## Kryptolebias marmoratus XP_017261426.1 (electron transfer flavoprotein subunit alpha, mitochondrial)

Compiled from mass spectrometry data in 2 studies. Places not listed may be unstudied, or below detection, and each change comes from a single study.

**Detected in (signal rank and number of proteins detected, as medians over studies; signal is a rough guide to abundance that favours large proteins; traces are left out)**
  liver: #94 of 800 (1 study)
  forebrain: #180 of 1200 (1 study)
  brain: #210 of 810 (1 study)